## ABCB19 – ABC transporter B family member 19 in Arabidopsis thaliana [Q9LJX0]

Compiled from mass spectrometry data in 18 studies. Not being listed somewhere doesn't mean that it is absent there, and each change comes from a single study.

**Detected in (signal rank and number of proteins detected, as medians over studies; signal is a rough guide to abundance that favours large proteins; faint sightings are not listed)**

* root; rank 1800 of 7100 (4 studies, 1100 to 2900)
* seedling; rank 2500 of 5200 (6 studies, 840 to 3500)
* whole plant; rank 3300 of 8400 (2 studies, 2500 to 4000)
* shoot; rank 2800 of 6000 (3 studies, 2800 to 3200)

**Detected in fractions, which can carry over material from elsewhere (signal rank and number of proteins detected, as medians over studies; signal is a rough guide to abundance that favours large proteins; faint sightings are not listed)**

* root, plasma membrane; rank 280 of 4800 (1 study)
* inflorescence, nuclei-enriched extract; rank 340 of 3200 (1 study)

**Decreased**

* leaves of mature rosette of Arabidopsis thaliana; ciaf1-1 mutant vs wild type Col-0: 1.4-fold (n=2)
* whole seedlings of Arabidopsis thaliana Col-0 grown 3 days in the dark; 8 h white light vs 0 h (etiolated): 1.6-fold (n=3)
* whole seedlings of Arabidopsis thaliana Col-0 grown 3 days in the dark; 24 h white light vs 0 h (etiolated): 2.7-fold (n=3)
* whole seedlings of Arabidopsis thaliana Col-0 grown 3 days in the dark; 48 h white light vs 0 h (etiolated): 5.3-fold (n=3)
* whole seedlings of Arabidopsis thaliana Col-0 grown 3 days in the dark; 72 h white light vs 0 h (etiolated): 7-fold (n=3)
* whole seedlings of Arabidopsis thaliana Col-0 grown 3 days in the dark; 96 h white light vs 0 h (etiolated): 6-fold (n=3)
* 12-day-old Arabidopsis thaliana seedlings; snap33-1 mutant vs wild type: 1.6-fold (n=3)
* 6-day-old Arabidopsis thaliana Col-0 seedlings; lincomycin vs untreated, in Col-0: 1.8-fold (n=3)
* Arabidopsis thaliana Col-0 plants; nitrogen starvation vs control with nitrogen: 2.6-fold (n=4)
* Arabidopsis thaliana plants; nitrogen starvation vs control with nitrogen, in atg5 knockout: 4.5-fold (n=4)

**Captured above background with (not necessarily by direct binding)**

* streptavidin pull-downs from biotin-treated rhm1-1 mutant seedlings expressing TurboID-YFP-LTI6b vs streptavidin pull-downs from biotin-treated rhm1-1 mutant seedlings without TurboID construct; TurboID-YFP-LTI6b pull-down vs untagged rhm1-1 background: 7.9-fold (n=3)